Cation-exchange-extracted dissolved polar metabolites in Puget Sound coastal seawater

Water from 8 m depth in Puget Sound, a coastal fjord estuary, was filtered through 0.2 µm filters. The acidified filtrate was passed through a strong cation-exchange resin that holds positively charged and zwitterionic small molecules, and these were eluted with ammonia. The extract was analysed by HILIC LC-MS in positive mode.

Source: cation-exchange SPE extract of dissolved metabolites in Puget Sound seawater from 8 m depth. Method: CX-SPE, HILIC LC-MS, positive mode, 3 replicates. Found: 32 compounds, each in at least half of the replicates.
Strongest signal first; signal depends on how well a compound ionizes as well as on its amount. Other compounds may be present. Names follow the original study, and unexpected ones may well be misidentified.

• Betaine
• Homarine
• Dimethylsulfoniopropionate
• Trigonelline
• Carnitine
• Isoleucine
• Leucine
• Proline
• Glutamine
• Stachydrine
• Cytosine
• Alanine
• Hydroxyectoine
• beta-Alanine
• Glutamic acid
• Guanine
• Glycine
• Creatine
• Aspartic acid
• Methionine sulfoxide
• Turicine
• Betonicine
• Homoserine
• 4-Hydroxyisoleucine
• Threonine
• Sarcosine
• trans-4-Hydroxyproline
• 6-Methyladenine
• Glycerophosphocholine
• Cytidine
• N6-Acetyllysine
• Glutamylphenylalanine

Glycine betaine gives by far the strongest signal, followed by homarine and DMSP, all osmolytes of marine algae. Many amino acids and the hydroxylated osmolyte hydroxyectoine appear at lower signal.